**PSMC1 (26S proteasome regulatory subunit 4) in Gallus gallus**

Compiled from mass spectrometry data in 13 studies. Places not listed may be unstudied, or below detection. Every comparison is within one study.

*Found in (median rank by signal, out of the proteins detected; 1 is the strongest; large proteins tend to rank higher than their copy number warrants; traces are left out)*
- midbrain: no. 100 of 5800 (1 study)
- chondrogenic micromass culture: no. 230 of 5900 (1 study)
- bursa of Fabricius (Gallus gallus with Reticuloendotheliosis virus): no. 260 of 5600 (1 study)
- DT40 cells: no. 340 of 5100 (2 studies, 250 to 440)
- DF-1 cells: no. 320 of 2800 (1 study)
- DF-1 cells (Gallus gallus with Infectious bursal disease virus): no. 340 of 2900 (1 study)
- brain: no. 680 of 6300 (1 study)
- upper beak epithelium: no. 420 of 1500 (1 study)
- breast muscle: no. 400 of 1300 (1 study)
- liver: no. 640 of 3300 (2 studies, 590 to 700)
- skeletal muscle: no. 410 of 1000 (1 study)
- egg tooth: no. 500 of 1400 (1 study)
- embryonic fibroblasts: no. 980 of 2300 (1 study)

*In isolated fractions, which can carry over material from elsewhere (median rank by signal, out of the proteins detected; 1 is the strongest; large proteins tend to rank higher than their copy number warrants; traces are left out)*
- DT40 cells, chromatin: no. 1200 of 4200 (1 study)

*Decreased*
- day 15 vs day 1 of chondrogenic culture — chondrogenic micromass cultures from chicken embryonic limb bud chondroprogenitor cells — 1.9x (n=3)
- day 6 vs day 1 of chondrogenic culture — chondrogenic micromass cultures from chicken embryonic limb bud chondroprogenitor cells — 2.1x (n=3)

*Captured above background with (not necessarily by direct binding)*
- anti-GFP pull-down of PCM1-GFP vs IgG control pull-down, in CEP152 knockout cells — pull-downs of centriolar satellites from sucrose gradient fractions of chicken CEP152 knockout DT40 cells expressing PCM1-GFP — quantified only in anti-GFP PCM1 (n=3)

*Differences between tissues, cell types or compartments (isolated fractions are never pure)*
- migrasomes (trypsin) vs cell body — Gallus gallus embryo cells — 1.3x lower (n=2)